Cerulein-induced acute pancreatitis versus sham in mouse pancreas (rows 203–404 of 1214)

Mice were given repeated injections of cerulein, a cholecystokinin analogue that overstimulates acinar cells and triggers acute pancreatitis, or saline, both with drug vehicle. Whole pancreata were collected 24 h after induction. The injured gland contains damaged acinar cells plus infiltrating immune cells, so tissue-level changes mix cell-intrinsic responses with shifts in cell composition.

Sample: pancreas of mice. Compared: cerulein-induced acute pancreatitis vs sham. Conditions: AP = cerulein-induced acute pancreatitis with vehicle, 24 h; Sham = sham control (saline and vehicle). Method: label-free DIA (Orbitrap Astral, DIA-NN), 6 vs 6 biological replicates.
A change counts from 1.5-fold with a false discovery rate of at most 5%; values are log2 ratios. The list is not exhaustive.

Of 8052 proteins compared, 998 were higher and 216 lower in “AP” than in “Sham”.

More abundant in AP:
C5 (Complement C5)	+1.9, 6/6 agree
Phlda3 (Pleckstrin homology-like domain family A member 3)	+1.9, 6/6 agree
Ighg1 (Ig gamma-1 chain C region, membrane-bound form)	+1.9, 6/6 agree
Hmox1 (Heme oxygenase 1)	+1.9, 6/6 agree
Cyp4f3 (Cytochrome P450 4F3)	+1.9, 6/6 agree
2200002D01Rik (RIKEN cDNA 2200002D01 gene)	+1.9, 6/6 agree
Fmnl1 (Formin-like protein 1)	+1.8, 6/6 agree
Sphk1 (Sphingosine kinase 1)	+1.8, 6/6 agree
Ctss (Cathepsin S)	+1.8, 6/6 agree
Fhl3 (Four and a half LIM domains protein 3)	+1.8, 6/6 agree
Zyx (Zyxin)	+1.8, 6/6 agree
Itgam (Integrin alpha-M)	+1.8, 6/6 agree
Isg20 (Interferon-stimulated gene 20 kDa protein)	+1.8, 6/6 agree
Tnfaip8l2 (Tumor necrosis factor alpha-induced protein 8-like protein 2)	+1.8, 6/6 agree
Arhgdib (Rho GDP-dissociation inhibitor 2)	+1.8, 6/6 agree
Apom (Apolipoprotein M)	+1.8, 6/6 agree
C8b (Complement component C8 beta chain)	+1.8, 6/6 agree
Hpx (Hemopexin)	+1.8, 6/6 agree
Plbd1 (Phospholipase B-like 1)	+1.8, 6/6 agree
Mbl2 (Mannose-binding protein C)	+1.8, 6/6 agree
Vtn (Vitronectin)	+1.7, 6/6 agree
Lbp (Lipopolysaccharide-binding protein)	+1.7, 6/6 agree
Pros1 (Vitamin K-dependent protein S)	+1.7, 6/6 agree
Apoa1 (Apolipoprotein A-I)	+1.7, 6/6 agree
Apob (Apolipoprotein B-100)	+1.7, 6/6 agree
Gc (Vitamin D-binding protein)	+1.7, 6/6 agree
Hcls1 (Hematopoietic lineage cell-specific protein)	+1.7, 6/6 agree
Ncf4 (Neutrophil cytosol factor 4)	+1.7, 6/6 agree
Prss3 (trypsin)	+1.7, 6/6 agree
Myo1f (Unconventional myosin-If)	+1.7, 6/6 agree
Igkc (Immunoglobulin kappa constant)	+1.7, 6/6 agree
Fcer1g (High affinity immunoglobulin epsilon receptor subunit gamma)	+1.7, 6/6 agree
Hmgb2 (High mobility group protein B2)	+1.7, 6/6 agree
C8a (Complement component C8 alpha chain)	+1.7, 6/6 agree
Mfge8 (Lactadherin)	+1.7, 6/6 agree
Bcl2l1 (Bcl-2-like protein 1)	+1.7, 6/6 agree
Plod3 (Multifunctional procollagen lysine hydroxylase and glycosyltransferase LH3)	+1.7, 6/6 agree
F12 (Coagulation factor XII)	+1.7, 6/6 agree
Zeb2 (Zinc finger E-box-binding homeobox 2)	+1.7, 6/6 agree
Msr1 (Macrophage scavenger receptor types I and II)	+1.7, 6/6 agree
Stbd1 (Starch-binding domain-containing protein 1)	+1.7, 6/6 agree
Napsa (Napsin-A)	+1.7, 6/6 agree
Igkv8-27 (Immunoglobulin kappa chain variable 8-27)	+1.7, 6/6 agree
Cdc42ep5 (Cdc42 effector protein 5)	+1.7, 6/6 agree
Ifi207 (Interferon activated gene 207)	+1.7, 6/6 agree
Rbpms (RNA-binding protein with multiple splicing)	+1.7, 6/6 agree
Pon1 (Serum paraoxonase/arylesterase 1)	+1.7, 6/6 agree
Ugdh (UDP-glucose 6-dehydrogenase)	+1.7, 6/6 agree
Ncf1 (Neutrophil cytosol factor 1)	+1.7, 6/6 agree
F2 (Prothrombin)	+1.7, 6/6 agree
Apod (Apolipoprotein D)	+1.6, 6/6 agree
Il16 (Pro-interleukin-16)	+1.6, 6/6 agree
Plek (Pleckstrin)	+1.6, 6/6 agree
Cpn2 (Carboxypeptidase N subunit 2)	+1.6, 6/6 agree
Apoa4 (Apolipoprotein A-IV)	+1.6, 6/6 agree
Itih4 (Inter alpha-trypsin inhibitor, heavy chain 4)	+1.6, 6/6 agree
Col3a1 (Collagen alpha-1(III) chain)	+1.6, 6/6 agree
Igkv8-28 (Immunoglobulin kappa variable 8-28)	+1.6, 6/6 agree
Azgp1 (Zinc-alpha-2-glycoprotein)	+1.6, 6/6 agree
Abcb9 (ABC-type oligopeptide transporter ABCB9)	+1.6, 4/4 agree
Nes (Nestin)	+1.6, 6/6 agree
Serpina6 (Corticosteroid-binding globulin)	+1.6, 6/6 agree
Arhgap45 (Rho GTPase-activating protein 45)	+1.6, 6/6 agree
Osmr (Oncostatin-M-specific receptor subunit beta)	+1.6, 6/6 agree
C8g (Complement component C8 gamma chain)	+1.6, 6/6 agree
Far1 (Fatty acyl-CoA reductase 1)	+1.6, 6/6 agree
Slc2a1 (Solute carrier family 2, facilitated glucose transporter member 1)	+1.6, 6/6 agree
H2-Q10 (H-2 class I histocompatibility antigen, Q10 alpha chain)	+1.6, 6/6 agree
Kng1 (Kininogen-1)	+1.6, 6/6 agree
Apoc4 (Apolipoprotein C-IV)	+1.6, 6/6 agree
Ccdc107 (Coiled-coil domain-containing protein 107)	+1.6, 6/6 agree
Gpsm3 (G-protein-signaling modulator 3)	+1.6, 3/3 agree
Serpina1b (Alpha-1-antitrypsin 1-2)	+1.6, 6/6 agree
Cotl1 (Coactosin-like protein)	+1.6, 6/6 agree
Hrg (Histidine-rich glycoprotein)	+1.6, 6/6 agree
Orm1 (Alpha-1-acid glycoprotein 1)	+1.6, 6/6 agree
Serpinf2 (Alpha-2-antiplasmin)	+1.6, 6/6 agree
Dock2 (Dedicator of cytokinesis protein 2)	+1.6, 6/6 agree
Prex1 (Phosphatidylinositol 3,4,5-trisphosphate-dependent Rac exchanger 1 protein)	+1.6, 5/5 agree
Serpina1e (Alpha-1-antitrypsin 1-5)	+1.6, 6/6 agree
Igkv4-57 (Immunoglobulin kappa variable 4-57)	+1.6, 6/6 agree
Was (Actin nucleation-promoting factor WAS)	+1.6, 6/6 agree
S100a11 (Protein S100-A11)	+1.6, 6/6 agree
Ctsz (Cathepsin Z)	+1.6, 6/6 agree
Cfb (Complement factor B)	+1.5, 6/6 agree
Ahsg (Alpha-2-HS-glycoprotein)	+1.5, 6/6 agree
Serpina3k (Serine protease inhibitor A3K)	+1.5, 6/6 agree
Sh3bp2 (SH3 domain-binding protein 2)	+1.5, 5/5 agree
C9 (Complement component C9)	+1.5, 6/6 agree
Fgr (Tyrosine-protein kinase Fgr)	+1.5, 6/6 agree
Zwint (Outer kinetochore KNL1 complex subunit ZWINT)	+1.5, 6/6 agree
Nefl (Neurofilament light polypeptide)	+1.5, 3/3 agree
Fetub (Fetuin-B)	+1.5, 6/6 agree
Trim12c (Tripartite motif-containing 12C)	+1.5, 6/6 agree
Stc2 (Stanniocalcin-2)	+1.5, 6/6 agree
Kcnab2 (Voltage-gated potassium channel subunit beta-2)	+1.5, 6/6 agree
Sun2 (SUN domain-containing protein 2)	+1.5, 6/6 agree
Plg (Plasminogen)	+1.5, 6/6 agree
Capn5 (Calpain-5)	+1.5, 6/6 agree
Egfr (Epidermal growth factor receptor)	+1.5, 6/6 agree
Serpina1a (Alpha-1-antitrypsin 1-1)	+1.5, 6/6 agree

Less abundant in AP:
Jmy (Junction-mediating and -regulatory protein)	-0.8, 6/6 agree
Rnf5 (E3 ubiquitin-protein ligase RNF5)	-0.8, 6/6 agree
Eef2k (Eukaryotic elongation factor 2 kinase)	-0.8, 6/6 agree
Rcn2 (Reticulocalbin-2)	-0.8, 6/6 agree
Adcy9 (Adenylate cyclase type 9)	-0.8, 6/6 agree
Fundc1 (FUN14 domain-containing protein 1)	-0.8, 6/6 agree
Isca1 (Iron-sulfur cluster assembly 1 homolog, mitochondrial)	-0.8, 6/6 agree
Pcmtd1 (Protein-L-isoaspartate O-methyltransferase domain-containing protein 1)	-0.8, 6/6 agree
Kif21a (Kinesin-like protein KIF21A)	-0.8, 6/6 agree
Os9 (Protein OS-9)	-0.8, 6/6 agree
Gpt2 (Alanine aminotransferase 2)	-0.8, 6/6 agree
Clps (Colipase)	-0.8, 6/6 agree
Pdx1 (Pancreas/duodenum homeobox protein 1)	-0.8, 4/4 agree
Etfrf1 (Electron transfer flavoprotein regulatory factor 1)	-0.8, 6/6 agree
Edem3 (ER degradation-enhancing alpha-mannosidase-like protein 3)	-0.8, 6/6 agree
Edem2 (ER degradation-enhancing alpha-mannosidase-like protein 2)	-0.8, 6/6 agree
Cadm4 (Cell adhesion molecule 4)	-0.8, 6/6 agree
Fxn (Frataxin, mitochondrial)	-0.8, 6/6 agree
Mtfr1l (Mitochondrial fission regulator 1-like)	-0.8, 6/6 agree
Pfkfb2 (6-phosphofructo-2-kinase/fructose-2,6-bisphosphatase 2)	-0.8, 6/6 agree
Nedd8 (Ubiquitin-like protein NEDD8)	-0.8, 6/6 agree
TCAIM (T-cell activation inhibitor, mitochondrial)	-0.8, 5/5 agree
Uqcrh (Cytochrome b-c1 complex subunit 6, mitochondrial)	-0.8, 6/6 agree
P2ry14 (P2Y purinoceptor 14)	-0.8, 6/6 agree
Pex7 (Peroxisomal targeting signal 2 receptor)	-0.8, 6/6 agree
Cgnl1 (Cingulin-like protein 1)	-0.8, 6/6 agree
Trpt1 (tRNA 2'-phosphotransferase 1)	-0.8, 6/6 agree
Grtp1 (Growth hormone-regulated TBC protein 1)	-0.8, 4/4 agree
Cox7a2l (Cytochrome c oxidase subunit 7A2-like, mitochondrial)	-0.8, 6/6 agree
Ppp4r4 (Serine/threonine-protein phosphatase 4 regulatory subunit 4)	-0.7, 6/6 agree
Ubr3 (E3 ubiquitin-protein ligase UBR3)	-0.7, 6/6 agree
Elapor1 (Endosome/lysosome-associated apoptosis and autophagy regulator 1)	-0.7, 6/6 agree
Scyl1 (N-terminal kinase-like protein)	-0.7, 6/6 agree
Kcnq1 (Potassium voltage-gated channel subfamily KQT member 1)	-0.7, 6/6 agree
Rap1gap2 (Rap1 GTPase-activating protein 2)	-0.7, 6/6 agree
Selenos (Selenoprotein S)	-0.7, 6/6 agree
Gatm (Glycine amidinotransferase, mitochondrial)	-0.7, 6/6 agree
Slc7a8 (Large neutral amino acids transporter small subunit 2)	-0.7, 6/6 agree
Timm8b (Mitochondrial import inner membrane translocase subunit Tim8 B)	-0.7, 6/6 agree
Sarg (Specifically androgen-regulated gene protein)	-0.7, 6/6 agree
Sdhaf3 (Succinate dehydrogenase assembly factor 3, mitochondrial)	-0.7, 5/5 agree
Lpin3 (Phosphatidate phosphatase LPIN3)	-0.7, 6/6 agree
Chchd2 (Coiled-coil-helix-coiled-coil-helix domain-containing protein 2)	-0.7, 6/6 agree
Aass (Alpha-aminoadipic semialdehyde synthase, mitochondrial)	-0.7, 6/6 agree
Cobll1 (Cordon-bleu protein-like 1)	-0.7, 6/6 agree
Cep20 (Centrosomal protein 20)	-0.7, 3/3 agree
Uap1 (UDP-N-acetylhexosamine pyrophosphorylase)	-0.7, 6/6 agree
Znf771 (Zinc finger protein 771)	-0.7, 6/6 agree
Rnf141 (RING finger protein 141)	-0.7, 6/6 agree
Ccdc149 (Coiled-coil domain containing 149)	-0.7, 6/6 agree
Gls2 (Glutaminase liver isoform, mitochondrial)	-0.7, 6/6 agree
Edem1 (ER degradation-enhancing alpha-mannosidase-like protein 1)	-0.7, 6/6 agree
Sult1c2 (Sulfotransferase 1C2)	-0.7, 6/6 agree
Bdh1 (D-beta-hydroxybutyrate dehydrogenase, mitochondrial)	-0.7, 6/6 agree
Mtus1 (Microtubule-associated tumor suppressor 1 homolog)	-0.7, 6/6 agree
Mthfd2 (Bifunctional methylenetetrahydrofolate dehydrogenase/cyclohydrolase, mitochondrial)	-0.7, 6/6 agree
Axin1 (Axin-1)	-0.7, 3/3 agree
Urah (5-hydroxyisourate hydrolase)	-0.7, 6/6 agree
Rps6kb1 (Ribosomal protein S6 kinase beta-1)	-0.7, 6/6 agree
Acadsb (Short/branched chain specific acyl-CoA dehydrogenase, mitochondrial)	-0.7, 6/6 agree
Lzts3 (Leucine zipper putative tumor suppressor 3)	-0.7, 5/6 agree
Dnajc21 (DnaJ homolog subfamily C member 21)	-0.7, 6/6 agree
Slc38a3 (Sodium-coupled neutral amino acid transporter 3)	-0.7, 6/6 agree
Clpx (ATP-dependent clpX-like chaperone, mitochondrial)	-0.7, 6/6 agree
Nenf (Neudesin)	-0.7, 5/5 agree
Mtss1 (Protein MTSS 1)	-0.7, 6/6 agree
Ociad2 (OCIA domain-containing protein 2)	-0.7, 6/6 agree
Bag4 (BAG family molecular chaperone regulator 4)	-0.7, 3/3 agree
Ppp1r16a (Protein phosphatase 1 regulatory subunit 16A)	-0.7, 4/4 agree
Gpsm1 (G-protein-signaling modulator 1)	-0.7, 6/6 agree
Glp1r (Glucagon-like peptide 1 receptor)	-0.7, 5/5 agree
Aldh18a1 (Delta-1-pyrroline-5-carboxylate synthase)	-0.7, 6/6 agree
Stard7 (StAR-related lipid transfer protein 7, mitochondrial)	-0.7, 6/6 agree
Psen2 (Presenilin-2)	-0.7, 6/6 agree
Bola2 (BolA-like protein 2)	-0.7, 6/6 agree
Larp1b (La ribonucleoprotein 1B)	-0.7, 6/6 agree
Spart (Spartin)	-0.7, 6/6 agree
Trabd (TraB domain-containing protein)	-0.7, 6/6 agree
Golga2 (Golgin subfamily A member 2)	-0.7, 6/6 agree
Vipr2 (Vasoactive intestinal polypeptide receptor 2)	-0.7, 6/6 agree
Gfpt1 (Glutamine--fructose-6-phosphate aminotransferase [isomerizing] 1)	-0.7, 6/6 agree
Txn2 (Thioredoxin, mitochondrial)	-0.7, 6/6 agree
Hspa13 (Heat shock 70 kDa protein 13)	-0.7, 6/6 agree
Chchd4 (Mitochondrial intermembrane space import and assembly protein 40)	-0.7, 6/6 agree
Fhip1a (FHF complex subunit HOOK-interacting protein 1A)	-0.7, 6/6 agree
Farp2 (FERM, ARHGEF and pleckstrin domain-containing protein 2)	-0.7, 6/6 agree
Dynlt3 (Dynein light chain Tctex-type 3)	-0.7, 6/6 agree
Clip1 (CAP-Gly domain-containing linker protein 1)	-0.7, 6/6 agree
Cmc2 (COX assembly mitochondrial protein 2 homolog)	-0.7, 5/5 agree
Chac2 (Putative glutathione-specific gamma-glutamylcyclotransferase 2)	-0.6, 6/6 agree
Cnnm2 (Metal transporter CNNM2)	-0.6, 5/5 agree
Bsdc1 (BSD domain-containing protein 1)	-0.6, 6/6 agree
Vldlr (Very low-density lipoprotein receptor)	-0.6, 6/6 agree
Pik3ap1 (Phosphoinositide 3-kinase adapter protein 1)	-0.6, 6/6 agree
Plcb1 (1-phosphatidylinositol 4,5-bisphosphate phosphodiesterase beta-1)	-0.6, 6/6 agree
Coa6 (Cytochrome c oxidase assembly factor 6 homolog)	-0.6, 6/6 agree
Amt (Aminomethyltransferase, mitochondrial)	-0.6, 6/6 agree
Grpr (Gastrin-releasing peptide receptor)	-0.6, 4/4 agree
Padi2 (Protein-arginine deiminase type-2)	-0.6, 6/6 agree
Tbc1d30 (TBC1 domain family member 30)	-0.6, 6/6 agree
Svip (Small VCP/p97-interacting protein)	-0.6, 6/6 agree